# PS 36:0

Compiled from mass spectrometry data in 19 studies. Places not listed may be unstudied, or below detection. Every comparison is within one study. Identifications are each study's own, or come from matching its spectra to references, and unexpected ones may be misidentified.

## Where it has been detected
- blood plasma (Homo sapiens)  3 studies
- liver (Mus musculus)  3 studies
- pancreatic cyst fluid (Homo sapiens)  1 study
- esophagus (Homo sapiens)  1 study
- hepatocytes (Homo sapiens)  1 study
- brain organoids (Homo sapiens)  1 study
- adipose stem cells (Homo sapiens)  1 study
- cecal contents (Mus musculus)  1 study
- epididymal adipose tissue (Mus musculus)  1 study
- cerebral cortex (Mus musculus)  1 study
- skeletal muscle (Mus musculus)  1 study
- RAW264.7 cells (Mus musculus)  1 study
- entorhinal cortex (Mus musculus)  1 study
- primary visual cortex (Mus musculus)  1 study
- cortical neurons (Mus musculus)  1 study
- embryonic cerebral cortex (Mus musculus)  1 study
- cultured cells (Trypanosoma brucei brucei)  1 study

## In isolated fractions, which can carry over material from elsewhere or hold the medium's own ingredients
- corpus luteum, lipid droplets (Bos taurus)  1 study
- RAW264.7 cells, dense microsomes (Mus musculus)  1 study
- RAW264.7 cells, mitochondria (Mus musculus)  1 study
- RAW264.7 cells, nucleus (Mus musculus)  1 study
- RAW264.7 cells, plasma membrane (Mus musculus)  1 study

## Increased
- liver of adult male C57BL/6 mice | maternal high-fat diet vs maternal control diet, offspring on control diet | 1.9x (n=5)

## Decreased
- cecal contents of C57BL/6J mice | high-fat diet (placebo water) vs chow diet | 2.6x (n=3)
- cecal contents of 129S6/SvEvTac mice | metronidazole vs placebo, both on high-fat diet | quantified only in 129T HFD placebo (n=4)
- cecal contents of 129S6/SvEvTac mice | vancomycin vs placebo, both on high-fat diet | quantified only in 129T HFD placebo (n=4)
- cecal contents of C57BL/6J mice | metronidazole vs placebo, both on high-fat diet | quantified only in B6 HFD placebo (n=4)
- cecal contents of C57BL/6J mice | vancomycin vs placebo, both on high-fat diet | quantified only in B6 HFD placebo (n=4)
- cultured primary human hepatocytes | fatty acid-enriched medium vs untreated | 2.2x (n=4)
- liver of adult male C57BL/6 mice | macrophage Hif1a knockout vs wild type, maternal high-fat diet and control diet for offspring | 1.8x (n=5)
- thioglycollate-elicited peritoneal macrophages of male mice | Ldlr knockout vs wild type, both on high cholesterol/high fat diet | 1.6x (n=9)